Mus musculus env Envelope polyprotein

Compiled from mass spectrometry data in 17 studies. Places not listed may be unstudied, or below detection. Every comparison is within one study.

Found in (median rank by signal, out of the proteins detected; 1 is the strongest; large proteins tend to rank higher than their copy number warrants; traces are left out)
AML12 cells  no. 470 of 3700 (1 study)
synovial fluid  no. 500 of 2000 (1 study)
blood progenitor cells  no. 1600 of 8300 (1 study)
fibroblasts  no. 2600 of 7900 (1 study)
B cells  no. 3200 of 7500 (1 study)
bone marrow-derived macrophages  no. 3200 of 6100 (1 study)
ML-1 cells  no. 3500 of 7000 (1 study)
Th17 cells  no. 3700 of 6000 (1 study)
head  no. 4000 of 5800 (1 study)
lung  no. 5400 of 9700 (1 study)
somites  no. 4900 of 7500 (1 study)
anterior presomitic mesoderm  no. 5100 of 7500 (1 study)
hepatoma cells  no. 5900 of 8600 (1 study)

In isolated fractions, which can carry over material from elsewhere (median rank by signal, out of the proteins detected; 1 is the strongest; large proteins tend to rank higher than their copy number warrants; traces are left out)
4T1 cells, microvesicles  no. 10 of 460 (1 study)
M1 myeloid leukemia cells, cell surface  no. 170 of 800 (1 study)

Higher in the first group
TLR9 ligand added vs none, in wild-type B cells stimulated with anti-IgM and anti-CD40, in splenic CD23+ B cells from mice, purified and stimulated in vitro: 1.7x (n=4)
TLR9 ligand added vs none, in Rock1 knockout B cells stimulated with anti-IgM and anti-CD40, in splenic CD23+ B cells from mice, purified and stimulated in vitro: 1.4x (n=4)
liver-specific Uox knockout vs control, in kidney of mice with hepatocyte-specific Uox deletion and control mice: 1.7x (n=6)

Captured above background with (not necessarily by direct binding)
anti-TPR IP vs control rabbit serum IP, in immunoprecipitates from wild-type E16.5 foetal testes of mice: quantified only in TPR IP (n=3)

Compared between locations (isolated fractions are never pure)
cTECs vs mTECs, in Mus musculus: 1.5x lower (n=3)